**Oryza sativa Os03g0134300 – ATP phosphoribosyltransferase, chloroplastic**

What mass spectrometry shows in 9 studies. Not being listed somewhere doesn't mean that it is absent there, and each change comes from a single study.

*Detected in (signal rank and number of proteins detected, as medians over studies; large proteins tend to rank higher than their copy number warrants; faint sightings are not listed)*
seed | no. 770 of 6000 (1 study)
leaf | no. 1100 of 6800 (6 studies, 490 to 3400)
leaf (Oryza sativa with Magnaporthe oryzae) | no. 680 of 2300 (1 study)
shoot | no. 1400 of 4300 (1 study)
shoot (Oryza sativa with Rhizoctonia solani) | no. 1400 of 4300 (1 study)
anther | no. 1200 of 2000 (1 study)
seedling | no. 2300 of 4200 (1 study)